# lsrB (Autoinducer 2-binding protein LsrB), Escherichia coli

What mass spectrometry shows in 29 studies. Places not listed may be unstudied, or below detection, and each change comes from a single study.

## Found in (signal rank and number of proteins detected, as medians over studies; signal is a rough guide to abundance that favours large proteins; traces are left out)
* adhered cells: #500 of 1000 (1 study)
* cultured cells: #690 of 1900 (22 studies, middle half 550 to 960)
* biofilm: #840 of 2400 (1 study)
* cultured cells (Escherichia coli with Escherichia phage hildybeyeler): #880 of 2400 (1 study)

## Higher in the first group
* human serum vs RPMI medium, 2 h — Escherichia coli clinical strain MS14387 cells — 2.1x (n=6)
* rpoB H526Y mutant vs wild type — Escherichia coli MG1655 cultures grown to mid-log phase — 3.6x (n=3)
* early stationary phase vs exponential phase — Escherichia coli K-12 DH5α cells grown in M9LB medium — 1.7x (n=3)
* K4M* strain vs K4e parental strain, during mevalonate production — engineered formatotrophic Escherichia coli K4 strains carrying the mevalonate pathway plasmid — 2.1x (n=4)
* evolved K4Me1 vs K4e parental strain, during mevalonate production — engineered formatotrophic Escherichia coli K4 strains carrying the mevalonate pathway plasmid — 2.3x (n=4)

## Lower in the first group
* pta mutant vs wild type — Escherichia coli cells — 5.3x (n=3)
* aerobic vs anaerobic growth, wild type — Escherichia coli K-12 MG1655 cells grown in MOPS glucose minimal medium — 4.8x (n=3)
* 90 min outgrowth vs stationary phase (0 min) — Escherichia coli K-12 cells growing in LB — 7.3x (n=2)
* hfq deletion vs wild type — Escherichia coli K-12 MG1655 cells grown in Gutnick minimal medium and nitrogen-starved for 24 h — 1.7x (n=3)
* lon E240K suppressor vs rnpA49 parent, both at 30 C — Escherichia coli K-12 MG1655 cultures — 1.4x (n=2)
* lon E240K suppressor vs rnpA49 parent, both at 40 C — Escherichia coli K-12 MG1655 cultures — 1.3x (n=2)